Ankyrin 2 (ANK2), Bos taurus [F1MQL2]

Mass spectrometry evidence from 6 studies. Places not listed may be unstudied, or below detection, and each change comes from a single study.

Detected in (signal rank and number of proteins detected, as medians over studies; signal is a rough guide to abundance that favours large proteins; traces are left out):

- arcuate nucleus | #17 of 4300 (1 study)
- cerebral cortex | #29 of 1200 (1 study)
- kidney | #430 of 5200 (1 study)

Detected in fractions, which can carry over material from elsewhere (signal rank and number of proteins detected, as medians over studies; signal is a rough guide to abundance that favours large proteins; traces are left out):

- lens cortex, insoluble fraction | #38 of 1200 (1 study)
- lens cortex, soluble fraction | #81 of 710 (1 study)
- rod outer segments, membranes | #590 of 2900 (1 study)

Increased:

- conventional differentiation medium vs undifferentiated myoblasts in myoblast medium [primary bovine myoblast lines derived from skeletal muscle and expanded in culture]: 1.8x (n=2)

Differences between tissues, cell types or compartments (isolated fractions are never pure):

- outer cortex region 1 vs outer cortex region 2 [insoluble fraction of lens cortex fiber cells from bovine lenses]: 1.9x lower (n=4)
- outer cortex region 1 vs outer cortex region 2 [soluble fraction of lens cortex fiber cells from bovine lenses]: 1.8x lower (n=4)
- outer cortex region 2 vs inner cortex [soluble fraction of lens cortex fiber cells from bovine lenses]: 1.6x higher (n=4)